**Protein CTLA-2-beta (Ctla2b) in Mus musculus**

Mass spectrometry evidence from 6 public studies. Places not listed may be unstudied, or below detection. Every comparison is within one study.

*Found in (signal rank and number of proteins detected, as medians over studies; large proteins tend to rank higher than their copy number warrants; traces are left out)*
• cardiac endothelial cells  no. 680 of 2100 (1 study)
• MutuDC cells  no. 3200 of 6400 (1 study)
• immortalized bone marrow-derived macrophages  no. 3000 of 4400 (1 study)
• activated splenocytes  no. 3200 of 5000 (1 study)
• mast cells  no. 4400 of 6600 (1 study)

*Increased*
• extracellular lipid IVa vs extracellular Kdo2-lipid A (1 ng/mL, 24 h) [immortalized bone-marrow-derived macrophages from mice]: 5.6x (n=3)

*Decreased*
• extracellular Kdo2-lipid A (1 ng/mL, 24 h) vs untreated [immortalized bone-marrow-derived macrophages from mice]: 3.5x (n=3)
• CpG vs mock [MutuDC dendritic cell line from mouse]: 1.9x (n=3)
• hypoxia vs normoxia, wild type [murine T cells]: 3.1x (n=4)